Vacuolar protein sorting-associated protein 11 homolog (VPS11), Sus scrofa

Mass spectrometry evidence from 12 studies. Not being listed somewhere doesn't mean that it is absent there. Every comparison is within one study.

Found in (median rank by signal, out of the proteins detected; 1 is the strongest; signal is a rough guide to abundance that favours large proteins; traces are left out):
  left atrium; rank 770 of 5200 (1 study)
  right ventricle; rank 800 of 5000 (1 study)
  right atrium; rank 850 of 5200 (1 study)
  left ventricle; rank 850 of 5000 (1 study)
  caudate nucleus; rank 2400 of 5100 (1 study)
  lung; rank 2900 of 6100 (1 study)
  granulosa cells; rank 2400 of 3700 (2 studies, 1800 to 3000)
  pancreatic ductal organoids; rank 3600 of 8300 (1 study)
  jejunum; rank 2400 of 3500 (1 study)
  cerebral cortex; rank 2700 of 4600 (1 study)
  anterior pituitary cells; rank 3600 of 6400 (1 study)
  pancreas; rank 3900 of 6500 (2 studies, 3400 to 4300)
  endometrium; rank 3500 of 5100 (1 study)
  liver; rank 3800 of 5600 (1 study)